# Cricetulus griseus Ap2m1 AP-2 complex subunit mu

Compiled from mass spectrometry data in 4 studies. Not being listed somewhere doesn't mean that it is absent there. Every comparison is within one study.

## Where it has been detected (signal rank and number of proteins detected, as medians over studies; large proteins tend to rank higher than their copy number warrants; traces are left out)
* CHO-K1 cells | rank 600 of 4400 (3 studies, 570 to 1200)
* CHO-K1GS cells | rank 720 of 4700 (1 study)

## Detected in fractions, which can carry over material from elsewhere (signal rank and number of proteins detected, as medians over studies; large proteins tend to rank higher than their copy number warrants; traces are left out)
* CHO cells, culture medium | rank 410 of 1400 (1 study)